PE P-18:0

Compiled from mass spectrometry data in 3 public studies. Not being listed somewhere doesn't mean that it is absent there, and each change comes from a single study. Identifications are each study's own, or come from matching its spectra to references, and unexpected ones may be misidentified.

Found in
* blood plasma (Homo sapiens) | 1 study
* Huh-7 Lok cells (Homo sapiens) | 1 study
* sciatic nerve (Mus musculus) | 1 study
* blood plasma (Rattus norvegicus) | 1 study